ktn1 Kinectin 1 in Danio rerio

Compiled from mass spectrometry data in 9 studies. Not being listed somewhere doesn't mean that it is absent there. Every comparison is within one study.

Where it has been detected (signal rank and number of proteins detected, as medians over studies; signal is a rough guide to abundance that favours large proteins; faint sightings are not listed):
• heart; rank 320 of 1200 (1 study)
• embryo; rank 560 of 2700 (2 studies, 240 to 890)
• eye; rank 580 of 2700 (1 study)
• larval trunk; rank 870 of 5700 (1 study)
• ventricle; rank 860 of 5000 (1 study)
• atrium; rank 880 of 5300 (1 study)
• PAC2 cells; rank 1100 of 6400 (1 study)
• sperm; rank 1900 of 4700 (1 study)
• liver; rank 2300 of 5200 (1 study)

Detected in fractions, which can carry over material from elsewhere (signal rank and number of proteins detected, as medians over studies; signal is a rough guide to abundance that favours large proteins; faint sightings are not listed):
• retina photoreceptors, outer segments; rank 74 of 1000 (1 study)